## LOC_Os03g62010 (Harpin-induced protein 1 containing protein, expressed) in Oryza sativa

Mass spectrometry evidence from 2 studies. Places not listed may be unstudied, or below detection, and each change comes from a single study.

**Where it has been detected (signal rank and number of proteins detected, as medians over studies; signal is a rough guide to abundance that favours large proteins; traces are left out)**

* leaf (Oryza sativa with Magnaporthe oryzae)	#340 of 2300 (1 study)
* shoot (Oryza sativa with Rhizoctonia solani)	#1800 of 4300 (1 study)
* shoot	#2900 of 4300 (1 study)

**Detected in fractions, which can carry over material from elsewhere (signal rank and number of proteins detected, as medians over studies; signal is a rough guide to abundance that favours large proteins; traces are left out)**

* shoot, extracellular vesicles (Oryza sativa with Rhizoctonia solani)	#500 of 3300 (1 study)
* shoot, extracellular vesicles	#650 of 3900 (1 study)